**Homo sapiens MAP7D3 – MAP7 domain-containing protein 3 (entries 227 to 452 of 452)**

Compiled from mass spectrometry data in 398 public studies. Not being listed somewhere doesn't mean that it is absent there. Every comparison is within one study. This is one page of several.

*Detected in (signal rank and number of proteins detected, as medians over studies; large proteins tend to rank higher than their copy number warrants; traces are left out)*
- AsPC-1 cells	no. 4400 of 6700 (1 study)
- lung endothelial cells	no. 5000 of 8500 (1 study)
- brain endothelial cells	no. 5000 of 8500 (1 study)
- kidney endothelial cells	no. 5000 of 8500 (1 study)
- melanoma cells	no. 4700 of 7400 (1 study)
- metastatic pancreatic ductal adenocarcinoma tumor	no. 4600 of 7000 (1 study)
- SK-MEL-2 cells	no. 4400 of 6600 (1 study)
- WM239A cells	no. 4600 of 7100 (1 study)
- endothelial colony forming cells	no. 5000 of 8300 (1 study)
- HepG2 cells	no. 4300 of 6200 (3 studies, 2200 to 4800)
- Huh7 cells (Homo sapiens with Severe acute respiratory syndrome coronavirus 2)	no. 4800 of 7600 (1 study)
- OV231 cells	no. 4700 of 7200 (1 study)
- OVCAR-3 cells	no. 5200 of 8700 (2 studies, 4500 to 5800)
- HUVEC	no. 4600 of 6500 (3 studies, 2100 to 5600)
- cardiac endothelial cells	no. 5200 of 8400 (1 study)
- NB1 cells	no. 5300 of 8300 (2 studies, 4400 to 6100)
- Merkel cell carcinoma xenograft tumor (Homo sapiens with Mus musculus)	no. 5900 of 11000 (1 study)
- MCF10A cells	no. 5000 of 7300 (4 studies, 3700 to 6200)
- leukemic stem/progenitor cells	no. 5200 of 7800 (1 study)
- MAST109 cells	no. 5600 of 8700 (1 study)
- colorectal tumor	no. 6000 of 10000 (1 study)
- prostate cancer cells	no. 6100 of 9600 (1 study)
- LP-1 cells	no. 5600 of 8100 (1 study)
- iPSC-derived cardiomyocytes	no. 6700 of 11000 (1 study)

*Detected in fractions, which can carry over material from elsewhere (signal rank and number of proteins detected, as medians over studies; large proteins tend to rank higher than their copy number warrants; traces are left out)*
- KE-37 cells, centrosomes	no. 540 of 3000 (1 study)
- HAP1 cells, nucleus	no. 520 of 2400 (1 study)
- fibroblasts, organelles	no. 1100 of 6700 (1 study)
- HCT116 cells, nucleus	no. 800 of 3500 (1 study)
- fibroblasts, organelles (Homo sapiens with Murine respirovirus)	no. 1200 of 6700 (1 study)
- HEK293 cells, chromatin	no. 1100 of 4500 (1 study)
- fibroblasts, nucleus	no. 1900 of 6600 (1 study)

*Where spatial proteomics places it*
- nucleus (UniProt gives cytoplasm and cytoskeleton)	U2OS cells, NCI-H1568 cells, NCI-H1975 cells, NCI-H2009 cells, NCI-H727 cells, THP-1 cells

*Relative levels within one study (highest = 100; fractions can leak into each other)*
- haematopoietic and lymphoid cancer cell lines 100, kidney cancer cell lines 76, ovary cancer cell lines 66, urinary tract cancer cells 65, down to biliary tract cancer cell lines 9
- HCC1937 cells 100, BT-549 cells 85, HCC1569 cells 52, HCC1954 cells 47, down to SK-BR-3 cells 30
- BT-20 cells 100, HCC38 cells 71, HCC1143 cells 65, SUM149PT cells 63, down to T47D cells 19
- BT-549 cells 100, HCC1937 cells 87, MDA-MB-231 cells 80, MDA-MB-468 cells 62, down to MDA-MB-453 cells 24
- foreskin fibroblasts 100, induced pluripotent stem cells 46, embryoid bodies 43
- induced pluripotent stem cells 100, RKO cells 77, HT-29 cells 40
- MM6 cells 100, OCI-AML5 cells 96, MM1 cells 91, OCI-AML2 cells 90, down to HL-60 cells 29
- HEK293T cells 100, RPE1 cells 95, HCT116 cells 54, U2OS cells 44
- PH5CH hepatocytes 100, SNU-387 cells 72, SNU-182 cells 66, HLE cells 46, down to PLC/PRF/5 cells 14
- NCI-H1975 cells 100, LPS141 cells 49, BLM cells 45, SK-MEL-2 cells 41, down to K562 cells 20
- SW1990 cells 100, MIA PaCa-2 cells 62, PANC-1 cells 51, AsPC-1 cells 36, down to HPAC cells 2
- PH5CM-LTb1 cells 100, PH5CH-LTm cells 83, PH5CH cells 79, SNU-387 cells 56, down to PLC/PRF/5 cells 11
- fractions of neural stem cells: nucleus 100, whole 59, cytosol 48
- MOLM-16 cells 100, NOMO-1 cells 49, K562 cells 29
- fractions of HEK293T cells: whole 100, microsomes 78, REEP5-positive ER membrane vesicles 42

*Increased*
- primary B cells isolated from human peripheral blood and cultured | EBV infection (2 days) vs uninfected | 1.8× (n=3)
- primary B cells isolated from human peripheral blood and cultured | EBV infection (4 days) vs uninfected | 1.6× (n=3)
- primary B cells isolated from human peripheral blood and cultured | EBV infection (7 days) vs uninfected | 1.5× (n=3)
- primary B cells isolated from human peripheral blood and cultured | EBV infection (14 days) vs uninfected | 1.4× (n=3)
- primary B cells isolated from human peripheral blood and cultured | EBV infection (28 days) vs uninfected | 1.4× (n=3)
- human BT-549 breast cancer cells vs human MCF-10A breast epithelial cells | BT-549 triple-negative breast cancer cells vs non-tumorigenic MCF-10A cells | 9.1× (n=9)
- human HT-1080 cells | NCGC-6782 (1 µM, 24 h) vs DMSO | 2× (n=4)
- human induced pluripotent stem cells 201B7 vs human dermal fibroblasts HDF1388 in culture | iPSC 201B7 vs parental dermal fibroblasts | 1.7× (n=3)
- human induced pluripotent stem cells differentiated into keratinocytes in culture | passage 0 vs day 17 of differentiation | 1.6× (n=5)
- human NGN3-inducible iPSC-derived neurons (NGN3m line) differentiated in culture | day 3 vs day 0 of doxycycline-induced NGN3 differentiation | 1.8× (n=3)
- early-stage non-small cell lung cancer tumours | squamous cell carcinoma vs adenocarcinoma | 1.3× (n=32)
- human MDA-MB-231 breast cancer cells | CX-5461 (18 h) vs untreated | 1.6× (n=5)
- human MDA-MB-231 breast cancer cells | BMH-21 (18 h) vs untreated | 1.5× (n=5)
- human MDA-MB-231 breast cancer cells vs human MCF-10A breast epithelial cells | MDA-MB-231 triple-negative breast cancer cells vs non-tumorigenic MCF-10A cells | 3.3× (n=9)
- human induced pluripotent stem cell-derived retinal pigment epithelium monolayers | 48 h after enzymatic dissociation vs undissociated monolayer | 1.5× (n=3)
- human SUM159 breast cancer cells | MZ1-resistant vs parental | 1.7× (n=4)

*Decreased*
- human 22Rv1 prostate cancer cells vs human RWPE-1 benign prostate epithelial cells | 22Rv1 prostate cancer cells vs benign RWPE-1 cells, both in MEM | quantified only in RWPE-1 MEM (n=3)
- human clear cell renal cell carcinoma (ccRCC) cell line cells | STBD1 siRNA knockdown vs control siRNA | 1.6× (n=3)
- human CHLA-25 Ewing sarcoma cells with doxycycline-inducible EWSR1-ERG shRNA | doxycycline-induced EWSR1-ERG knockdown vs untreated | 1.5× (n=3)
- 10-week cortical organoids differentiated from human induced pluripotent stem cells vs human induced pluripotent stem cells (UCLiOO017-A-1 line) | cortical organoids (IDMA medium) vs undifferentiated iPSCs | quantified only in iPSC (n=3)
- cultured human cells | FBL knockdown vs scrambled control, 96 h | 1.3× (n=3)
- human neural stem cells differentiated in culture for 14 days vs human neural stem cells in culture | 14 days of differentiation (PBS) vs undifferentiated | 1.6× (n=3)
- embryoid bodies differentiated from human HS980 embryonic stem cells vs human HS980 embryonic stem cells | embryoid body differentiation vs undifferentiated stem cells | 1.6× (n=3)
- human gingival fibroblasts cultured in vitro | HSV-1 infection 36 h vs 0 h | 1.7× (n=3)
- human gingival fibroblasts cultured in vitro | HSV-1 infection 48 h vs 0 h | 2.8× (n=3)
- human gingival fibroblasts cultured in vitro | HSV-1 infection 72 h vs 0 h | 2.5× (n=3)
- human HEK293 cells | BI03058451 (1 µM, 24 h) vs DMSO | 1.5× (n=3)
- human HEK293 cells | cycloheximide (100 µg/ml, 24 h) vs DMSO | 1.4× (n=3)
- human HEK293 cells | CC-885 (1 µM, 24 h) vs DMSO | 1.5× (n=3)
- human HEK293T cells | NDUFA8 knockout vs wild type | 1.6× (n=3)
- human HEK293T cells | ATP5PD knockout vs wild type | 1.5× (n=3)
- human HEK293T cells | MLN4924 vs DMSO in complete medium | 1.6× (n=4)
- human HEK293T cells | MG132 vs DMSO in cysteine-free medium | 1.7× (n=4)
- CD34-positive hematopoietic stem cells from mobilized peripheral blood of healthy donors, expanded in vitro | 14 days on 3D PDMS scaffolds vs day 0 | 1.7× (n=4)
- human HFFF-TERT telomerase-immortalised foreskin fibroblasts | MVA infection (18 h) vs mock-infected | 1.4× (n=2)
- human HFFF-TERT telomerase-immortalised foreskin fibroblasts | MVA infection with cytosine arabinoside (18 h) vs mock-infected | 1.4× (n=2)
- human HL-60 acute myeloid leukemia cells | venetoclax-azacitidine resistant subline vs parental | 2.4× (n=4)
- human HMC3 microglial cells | Torin2 (24 h) vs DMSO | 1.8× (n=3)
- human HT-1080 fibrosarcoma cells | RSL3 vs vehicle (DMSO) | 1.5× (n=3)
- proliferative early-passage human IMR90 lung fibroblasts | DMAG-17 (3 days) vs untreated | 1.6× (n=3)
- human hiPSC-derived Ngn2-induced neurons vs human hiPSCs | Ngn2-induced neurons (18 days) vs hiPSCs | 7.6× (n=2)
- H9 human embryonic stem cells differentiating into induced neurons by NGN2 induction | day 6 vs day 0 of neuronal differentiation | 1.5× (n=2)
- H9 human embryonic stem cells differentiating into induced neurons by NGN2 induction | day 8 vs day 0 of neuronal differentiation | 1.9× (n=2)
- H9 human embryonic stem cells differentiating into induced neurons by NGN2 induction | day 10 vs day 0 of neuronal differentiation | 2.1× (n=2)
- H9 human embryonic stem cells differentiating into induced neurons by NGN2 induction | day 12 vs day 0 of neuronal differentiation | 2.2× (n=2)
- day-12 induced neurons derived from human H9 embryonic stem cells | ATG12 knockout vs wild type | 1.3× (n=3)
- human iPSC-derived cells carrying doxycycline-inducible NGN2, cultured feeder-free | day 7 of neuronal induction vs undifferentiated iPSCs | quantified only in iPSC (n=3)
- human iPSC-derived cells carrying doxycycline-inducible NGN2, cultured feeder-free | day 14 of neuronal induction vs undifferentiated iPSCs | 5.9× (n=3)
- human induced pluripotent stem cells differentiated into keratinocytes in culture | day 17 of differentiation vs day 0 | 2.7× (n=5)
- human KOLF2.1J iPSCs differentiated into neurons in culture | day 7 of neuronal differentiation vs undifferentiated iPSCs | 4.1× (n=5)
- human KOLF2.1J iPSCs differentiated into neurons in culture | day 10 of neuronal differentiation vs undifferentiated iPSCs | 6.5× (n=5)
- human KOLF2.1J iPSCs differentiated into neurons in culture | day 14 of neuronal differentiation vs undifferentiated iPSCs | 13× (n=5)
- human KOLF2.1J iPSCs differentiated into neurons in culture | day 21 of neuronal differentiation vs undifferentiated iPSCs | 14× (n=5)
- human KOLF2.1J iPSCs differentiated into neurons in culture | day 28 of neuronal differentiation vs undifferentiated iPSCs | quantified only in day 0 (n=5)
- human NGN3-inducible iPSC-derived neurons (NGN3m line) differentiated in culture | day 5 vs day 0 of doxycycline-induced NGN3 differentiation | 3.1× (n=3)
- human NGN3-inducible iPSC-derived neurons (NGN3m line) differentiated in culture | day 5 vs day 3 of doxycycline-induced NGN3 differentiation | 5.7× (n=3)
- human iPSC-derived (KOLF2.1J) neurons differentiated for 21 days | HSV-1 (MOI 0.1, 5 days) vs mock infection | 2.3× (n=3)
- human iPSC-derived (KOLF2.1J) neurons differentiated for 21 days | HSV-1 (MOI 1, 5 days) vs mock infection | 5.2× (n=3)
- human Ff-I01 iPSCs differentiated into hepatocyte-like cells in 2D culture | day 7 of differentiation vs day 0 iPSCs | 1.6× (n=3)
- human Ff-I01 iPSCs differentiated into hepatocyte-like cells in 2D culture | day 9 of differentiation vs day 0 iPSCs | 1.5× (n=3)
- human Ff-I01 iPSCs differentiated into hepatocyte-like cells in 2D culture | day 11 of differentiation vs day 0 iPSCs | 1.5× (n=3)
- human Ff-I01 iPSCs differentiated into hepatocyte-like cells in 2D culture | day 13 of differentiation vs day 0 iPSCs | 1.6× (n=3); this study has 2 more such comparisons
- lysosomes isolated by Lyso-IP from human K562 CRISPRi cells (total lysosomal extract) | ATP6V1E1 knockdown vs non-targeting control | 1.6× (n=3)
- human K562 cells | 10-fold excess cysteine vs complete medium (24 h) | 1.6× (n=4)
- immortalized human KM155C25 skeletal muscle satellite cells | differentiation day 1 (24 h) vs proliferating myoblasts (day -1) | 1.6× (n=3)
- immortalized human KM155C25 skeletal muscle satellite cells | differentiation day 2 (48 h) vs proliferating myoblasts (day -1) | 1.4× (n=3)
- immortalized human KM155C25 skeletal muscle satellite cells | differentiation day 3 (72 h) vs proliferating myoblasts (day -1) | 1.5× (n=3)
- immortalized human KM155C25 skeletal muscle satellite cells | differentiation day 4 (96 h) vs proliferating myoblasts (day -1) | 1.5× (n=3)
- human MCF7 breast cancer cells | STARD7 shRNA knockdown vs control shRNA | 1.8× (n=3)
- human MCF7 breast cancer cells | tamoxifen-resistant (TAMR) vs parental, both serum-starved and unstimulated | 1.6× (n=3)
- human MDA-MB-231 breast cancer cells | palbociclib (7 days) vs DMSO, in serum-containing medium | 1.6× (n=2)
- human PC3 prostate cancer cells vs human RWPE-1 benign prostate epithelial cells | PC3 prostate cancer cells vs benign RWPE-1 cells, both in MEM | quantified only in RWPE-1 MEM (n=3)
- human RH-1 Ewing sarcoma cells with doxycycline-inducible EWSR1-FLI1 shRNA | doxycycline-induced EWSR1-FLI1 knockdown vs untreated | 1.9× (n=3)
- human RPE1 cells arrested in G1 with palbociclib | palbociclib 6 days vs 2 days | 1.6× (n=3)
- human SH-SY5Y neuroblastoma cells | FT671 vs DMSO, undifferentiated | 2.5× (n=3)
- human SW1222 colorectal cancer cells | hypoxia vs normoxia, both at pH 6.4 | 2.4× (n=3)
- human SW1222 colorectal cancer cells | acidic pH 6.4 vs pH 7.4, both in hypoxia | 1.6× (n=3)
- human SW620 colorectal adenocarcinoma cells vs human SW480 colorectal adenocarcinoma cells | SW620 vs SW480 cells | 1.4× (n=3)
- human THP-1 monocytic cells | 40 nM bis-HTE-dd-cGAMP for 18 h vs untreated | 1.5× (n=4)
- PMA-differentiated human THP-1 macrophages | MVA infection (12 h) vs mock-infected (12 h) | 1.4× (n=2)
- PMA-differentiated human THP-1 macrophages | MVA infection with cytosine arabinoside (12 h) vs mock-infected (12 h) | 1.4× (n=2)
- human U937 promonocytic cells | DON plus prostratin vs untreated | 1.3× (n=3)

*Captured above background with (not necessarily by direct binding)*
- streptavidin pull-downs of biotinylated proteins from human cells with doxycycline-inducible TurboID fusions | RAF1 catalytic domain-TurboID vs GFP-TurboID, both amino acid starved for 30 min | 2.2× (n=3)
- streptavidin pull-downs of biotinylated proteins from human HEK293 Flp-In T-REx cells carrying BirA*-FLAG-HDLBP | BirA*-FLAG-HDLBP induced (doxycycline) vs uninduced, both with biotin | quantified only in HDLBP BioID (n=2)
- proximity-labelled proteins in human Flp-In T-REx 293 UPF3B knockout cells | TurboID-UPF3B wild type vs TurboID control | quantified only in UPF3B wild type (n=3)
- anti-FLAG pull-downs from human Flp-In T-REx HEK293 cells inducibly expressing V5-FLAG-tagged GCase or empty vector | E326K GCase pull-down vs empty vector control | 3.5× (n=2)
- anti-FLAG pull-downs from human Flp-In T-REx HEK293 cells inducibly expressing V5-FLAG-tagged GCase or empty vector | L444P GCase pull-down vs empty vector control | 4.1× (n=2)
- streptavidin pull-downs of biotinylated proteins from human HEK293 Flp-In T-REx cells expressing FLAG-TurboID constructs | full-length RNPS1-TurboID vs NLS-TurboID control | quantified only in RNPS1 full-length (n=4)
- streptavidin pull-downs of biotinylated proteins from human HEK293 Flp-In T-REx cells expressing FLAG-TurboID constructs | RNPS1 C-terminal deletion-TurboID vs NLS-TurboID control | quantified only in RNPS1 DelC (n=4)
- streptavidin pull-downs of biotinylated proteins from human HEK293 Flp-In T-REx cells expressing FLAG-TurboID constructs | RNPS1 RRM-TurboID vs NLS-TurboID control | quantified only in RNPS1 RRM (n=4)
- streptavidin pull-downs of biotinylated proteins from human HEK293 Flp-In T-REx cells expressing Myc-UltraID constructs | full-length RNPS1-UltraID vs NLS-UltraID control | 2.4× (n=4)
- anti-FLAG pull-downs from human HEK293 cells stably expressing FLAG-HA-EPOP vs anti-FLAG pull-downs from human HEK293 cells stably expressing FLAG-HA-GFP | EPOP wild-type pull-down vs GFP alone | 4× (n=4)
- anti-FLAG pull-downs from human HEK293 cells stably expressing FLAG-HA-EPOP vs anti-FLAG pull-downs from human HEK293 cells stably expressing FLAG-HA-GFP | EPOP L40A pull-down vs GFP alone | 3.6× (n=4)
- anti-FLAG pull-downs from human HEK293 cells stably expressing FLAG-HA-EPOP vs anti-FLAG pull-downs from human HEK293 cells stably expressing FLAG-HA-GFP | EPOP C-terminal mutant pull-down vs GFP alone | 5.5× (n=4)
- anti-GFP pull-downs from human HEK293 cells transfected with GFP or GFP-Scribble | GFP-Scribble pull-down vs GFP alone | quantified only in GFP-Scribble (n=3)
- anti-GFP pull-downs from human HEK293T cells transiently expressing GFP-fusion proteins | GFP-TRIB3 N-terminal deletion pull-down vs GFP alone | 6.4× (n=3)
- streptavidin pull-downs from human HEK293T cells | miniTurbo-CSNK1G1 (30 min biotin) vs miniTurbo-V5 alone (60 min biotin) | quantified only in CK1γ1 bait (n=3)
- Af1521 macrodomain pull-downs from human HEK293T cells expressing YFP-PARP14 vs empty control-bead pull-downs from human HEK293T cells expressing YFP-PARP14 | Af1521 beads vs empty beads, with wild-type PARP14 expressed | 3.4× (n=5, technical repeats)
- Af1521 macrodomain pull-downs from human HEK293T cells expressing YFP-PARP14 vs empty control-bead pull-downs from human HEK293T cells expressing YFP-PARP14 | Af1521 beads vs empty beads, with macrodomain 1 mutant PARP14 expressed | 3.6× (n=5, technical repeats)
- streptavidin pull-downs of biotinylated proteins from human HEK-293T cells transduced with lentiviral constructs | TurboID::SQSTM1 pull-down vs TurboID alone | 3.7× (n=4)
- BioID1 streptavidin pull-downs from human HEK293T cells | BioID1-LRRK2 pull-down vs BioID1 tag alone | 3.3× (n=8)
- BioID2 streptavidin pull-downs from human HEK293T cells | BioID2-LRRK2 pull-down vs BioID2 tag alone | 10× (n=9)
- anti-FLAG pull-downs from human HEK293T cells expressing dCas9 and a CXCR4-targeting gRNA | MCP-VIRF2-ICP4-11-MLLx3 pull-down vs unfused MCP pull-down | quantified only in VIRF2-ICP4-MLLx3 (n=4)
- affinity purifications from immortalized normal human astrocytes | PPP1CB-ALK pull-down vs empty vector pull-down | 2.1× (n=3)
- anti-GFP pull-downs from human MDA-MB-231 breast cancer cells stably expressing GFP or GFP-PRICKLE1 | GFP-PRICKLE1 pull-down vs GFP alone | quantified only in GFP-PRICKLE1 (n=2)
- anti-FLAG pull-downs from human MDA-MB-231 cells | SpCas9-Flag pull-down vs empty-vector control pull-down | 3.4× (n=3)
- streptavidin pull-downs of biotinylated proteins from human MRC-5/hTERT lung fibroblasts expressing TurboID fusions | IFNAR2-TurboID vs Lyn11-GFP-TurboID, both with IFN-α2 for 60 min | quantified only in IFNAR2 60 min (n=3)
- streptavidin pull-downs of biotinylated proteins from human RKO cells expressing TurboID-TRIM52 vs streptavidin pull-downs of biotinylated proteins from human RKO cells expressing TurboID-EGFP | TurboID-TRIM52 pull-down vs TurboID-EGFP pull-down, both untreated | 21× (n=3)
- streptavidin pull-downs of biotinylated proteins from human RKO cells expressing TurboID-TRIM52 vs streptavidin pull-downs of biotinylated proteins from human RKO cells expressing TurboID-EGFP | TurboID-TRIM52 pull-down vs TurboID-EGFP pull-down, both with epoxomicin | 4.1× (n=3)

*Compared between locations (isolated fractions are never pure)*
- Homo sapiens | blood outgrowth endothelial cells vs umbilical vein endothelial cells, both untreated | 2.6× higher (n=3)
- Homo sapiens | fibroblasts vs iPSCs | 2× higher (n=3)
- Homo sapiens | foreskin fibroblasts vs H9 embryonic stem cells | 1.4× higher (n=3)
- Homo sapiens foreskin fibroblasts | nuclear vs cytoplasmic fraction, mock-infected | 3.2× higher (n=3)
- human HEK293T cells expressing cleavable epitope-tagged REEP5 | microsomes vs cell lysate | 1.3× lower (n=3)
- Homo sapiens | HepG2 cells vs PH5CH hepatocytes | 4.4× lower (n=3)
- Homo sapiens | HLE cells vs PH5CH hepatocytes | 2.2× lower (n=3)
- Homo sapiens | HT-29 cells vs iPSCs | 2.5× lower (n=3)
- Homo sapiens | hiPS cells vs HEK293 cells, both carrying inducible KRAB-dCas9 | 4.2× lower (n=3)
- human neural stem cells | nucleus vs cytosol | 2.1× higher (n=4)
- Homo sapiens | RKO cells vs iPSCs | 1.3× lower (n=3)
- Homo sapiens | whole adipose tissue vs stromal vascular fraction | 4.4× higher (n=7)

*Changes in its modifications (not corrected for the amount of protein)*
- S165 phosphorylation (Q8IWC1): human pluripotent stem cells differentiating into cerebral organoids | 8 days vs 0 min of differentiation | 1.6× lower (n=4)
- S183 phosphorylation (Q8IWC1): differentiated human SGBS adipocytes at day 12 | 2 µM rosiglitazone vs solvent control | 4.6× lower (n=4)
- S183 phosphorylation (Q8IWC1): differentiated human SGBS adipocytes at day 12 vs human SGBS preadipocytes | differentiated adipocytes (solvent) vs preadipocytes | 5.4× higher (n=4)
- S185 phosphorylation (Q8IWC1): differentiated human SGBS adipocytes at day 12 | 2 µM rosiglitazone vs solvent control | 5.5× lower (n=4)
- S185 phosphorylation (Q8IWC1): differentiated human SGBS adipocytes at day 12 vs human SGBS preadipocytes | differentiated adipocytes (solvent) vs preadipocytes | 13× higher (n=4)
- S185 phosphorylation (Q8IWC1): human pluripotent stem cells differentiating into cerebral organoids | 4 days vs 0 min of differentiation | 1.6× lower (n=4)
- S185 phosphorylation (Q8IWC1): human pluripotent stem cells differentiating into cerebral organoids | 8 days vs 0 min of differentiation | 1.8× lower (n=4)
- S229 phosphorylation (Q8IWC1): human NCI-H358 lung cancer cells | MRTX1257 (72 h) vs DMSO | 1.4× higher (n=4)
- S229 phosphorylation (Q8IWC1): human retinal pigment epithelial cells | USP7 inhibitor (2 h) vs untreated | 2.4× higher (n=3)
- S229 phosphorylation (Q8IWC1): human retinal pigment epithelial cells | USP7 inhibitor (4 h) vs untreated | 2.8× higher (n=2)
- S229 phosphorylation (Q8IWC1): human retinal pigment epithelial cells | okadaic acid vs untreated | 1.7× higher (n=3)
- S229 phosphorylation (Q8IWC1): human RPE1 epithelial cells | DYRK1B-SFB overexpression (doxycycline, 36 h) vs DYRK1B control line | 2× higher (n=2)
- S229 phosphorylation (Q8IWC1): human pluripotent stem cells differentiating into cerebral organoids | 4 days vs 0 min of differentiation | 1.6× higher (n=4)
- S229 phosphorylation (Q8IWC1): human SW-480 colorectal adenocarcinoma cells | LB-100 (4 µM, 12 h) vs untreated | 3.5× higher (n=4)
- S229 phosphorylation (Q8IWC1): human SW837 colorectal cancer cells | MRTX1257 (24 h) vs DMSO | 1.4× lower (n=4)
- S433 phosphorylation (Q8IWC1): human BL-2 Burkitt lymphoma cells | 30 min anti-IgM stimulation vs unstimulated, both with DMSO solvent | 1.5× lower (n=2)
- S433 phosphorylation (Q8IWC1): human PANC-1 pancreatic carcinoma cells | vvDD-IL2 vaccinia virus infection vs mock | 1.4× lower (n=4)
- S441 phosphorylation (Q8IWC1): human retinal pigment epithelial cells | okadaic acid vs untreated | 1.4× lower (n=3)
- S441 phosphorylation (Q8IWC1): human RPE-1 retinal pigment epithelial cells | DYRK1A(WT)-SFB overexpression vs parental | 2× lower (n=4)
- S441 phosphorylation (Q8IWC1): human RPE-1 retinal pigment epithelial cells | kinase-dead DYRK1A(K188R)-SFB vs wild-type DYRK1A-SFB overexpression | 2.8× higher (n=4)
- S441 phosphorylation (Q8IWC1): human pluripotent stem cells differentiating into cerebral organoids | 4 days vs 0 min of differentiation | 1.5× lower (n=4)
- S441 phosphorylation (Q8IWC1): human pluripotent stem cells differentiating into cerebral organoids | 8 days vs 0 min of differentiation | 1.7× lower (n=4)
- S461 phosphorylation (Q8IWC1): human 5637 bladder cancer cells | hypoxia and glucose deprivation vs normoxia and glucose-replete | 2.7× lower (n=3)
- S461 phosphorylation (Q8IWC1): human BL-2 Burkitt lymphoma cells | 30 min anti-IgM stimulation vs unstimulated, both with DMSO solvent | 1.4× lower (n=2)
- S461 phosphorylation (Q8IWC1): human cardiac myocytes (HCM) in culture | 10% serum (10 min) vs untreated | 2.8× lower (n=4)
- S461 phosphorylation (Q8IWC1): human coronary artery endothelial cells in culture | VEGFA (5 min) vs untreated | 1.9× lower (n=4)
- S461 phosphorylation (Q8IWC1): human NCI-H358 lung cancer cells | MRTX1257 (24 h) vs DMSO | 2× lower (n=4)
- S461 phosphorylation (Q8IWC1): human MCF7 breast cancer cells | tamoxifen-resistant (TAMR) vs parental, both serum-starved and unstimulated | 4.2× lower (n=3)
- S461 phosphorylation (Q8IWC1): human MIA PaCa-2 pancreatic cancer cells | MRTX1257 (24 h) vs DMSO | 1.4× lower (n=4)
- S461 phosphorylation (Q8IWC1): human PANC-1 pancreatic carcinoma cells | vvDD-IL2 vaccinia virus infection vs mock | 1.4× lower (n=4)
- S461 phosphorylation (Q8IWC1): human pancreatic ductal adenocarcinoma cells | copanlisib (24 h) vs vehicle control (24 h) | 2× lower (n=3)
- S461 phosphorylation (Q8IWC1): human pancreatic ductal adenocarcinoma cells | copanlisib plus subasumstat (24 h) vs vehicle control (24 h) | 1.8× lower (n=3)
- S461 phosphorylation (Q8IWC1): human RPE1 epithelial cells | DYRK1B-SFB overexpression (doxycycline, 36 h) vs DYRK1B control line | 2.1× lower (n=2)
- S461 phosphorylation (Q8IWC1): human RPE-1 retinal pigment epithelial cells | DYRK1A(WT)-SFB overexpression vs parental | 1.9× lower (n=4)
- S461 phosphorylation (Q8IWC1): human RPE-1 retinal pigment epithelial cells | kinase-dead DYRK1A(K188R)-SFB vs wild-type DYRK1A-SFB overexpression | 2× higher (n=4)
- S461 phosphorylation (Q8IWC1): human pluripotent stem cells differentiating into cerebral organoids | 4 days vs 0 min of differentiation | 1.6× lower (n=4)
- S461 phosphorylation (Q8IWC1): human pluripotent stem cells differentiating into cerebral organoids | 8 days vs 0 min of differentiation | 1.8× lower (n=4)
- S490 phosphorylation (Q8IWC1): human BL-2 Burkitt lymphoma cells | 30 min anti-IgM stimulation vs unstimulated, both with DMSO solvent | 1.9× higher (n=2)
- S490 phosphorylation (Q8IWC1): human cardiac myocytes (HCM) in culture | 10% serum (10 min) vs untreated | 4.4× higher (n=4)
- S490 phosphorylation (Q8IWC1): human ML-1 cells | 10% serum (10 min) vs untreated | 15× higher (n=4)
- S524 phosphorylation (Q8IWC1): human 5637 bladder cancer cells | hypoxia and glucose deprivation vs normoxia and glucose-replete | 2.2× lower (n=3)
- S524 phosphorylation (Q8IWC1): human cardiac myocytes (HCM) in culture | 10% serum (10 min) vs untreated | 2.7× higher (n=4)
- S524 phosphorylation (Q8IWC1): human D425 medulloblastoma cells | bFGF (50 ng/ml, 5 min) vs PBS, both with DMSO pretreatment | 2.4× higher (n=3)
- S524 phosphorylation (Q8IWC1): human D425 medulloblastoma cells | bFGF (50 ng/ml, 5 min) vs PBS, both with Prostetin pretreatment | 2.5× higher (n=3)
- S524 phosphorylation (Q8IWC1): human HaCaT cells | 10% serum (10 min) vs untreated | 4.8× higher (n=4)
- S524 phosphorylation (Q8IWC1): human ML-1 cells | 10% serum (10 min) vs untreated | 7.9× higher (n=4)
- S524 phosphorylation (Q8IWC1): human RPE-1 retinal pigment epithelial cells | DYRK1A(WT)-SFB overexpression vs parental | 1.7× lower (n=4)
- S524 phosphorylation (Q8IWC1): human RPE-1 retinal pigment epithelial cells | kinase-dead DYRK1A(K188R)-SFB vs wild-type DYRK1A-SFB overexpression | 1.7× higher (n=4)
- S524 phosphorylation (Q8IWC1): human WM239a melanoma cells stably expressing BRAF V600E | trametinib (1 µM, 2 h) vs DMSO | 5.1× lower (n=4)
- S524 phosphorylation (Q8IWC1): human WM239a melanoma cells stably transfected with empty vector | 100 nM trametinib (2 h) vs DMSO | 3.8× lower (n=4)
- S530 phosphorylation (Q8IWC1): human MIA PaCa-2 cells | 10% serum (10 min) vs untreated | 38× lower (n=4)
- S530 phosphorylation (Q8IWC1): human ML-1 cells | 10% serum (10 min) vs untreated | 130× lower (n=4)
- S533 phosphorylation (Q8IWC1): human MIA PaCa-2 pancreatic cancer cells | MRTX1257 (24 h) vs DMSO | 1.7× lower (n=4)
- S832 phosphorylation (Q8IWC1): human ML-1 cells | 10% serum (10 min) vs untreated | 13× lower (n=4)
- T186 phosphorylation (Q8IWC1): human RPE-1 retinal pigment epithelial cells | DYRK1A(WT)-SFB overexpression vs parental | 1.5× higher (n=4)
- T186 phosphorylation (Q8IWC1): human RPE-1 retinal pigment epithelial cells | kinase-dead DYRK1A(K188R)-SFB vs wild-type DYRK1A-SFB overexpression | 1.4× lower (n=4)
- T258 phosphorylation (Q8IWC1): human cardiac myocytes (HCM) in culture | 10% serum (10 min) vs untreated | 7.7× lower (n=4)
- Y582 phosphotyrosine (Q8IWC1): human TMD8 lymphoma cells expressing BTK | pirtobrutinib vs DMSO in BTK L528W cells | 1.5× lower (n=3)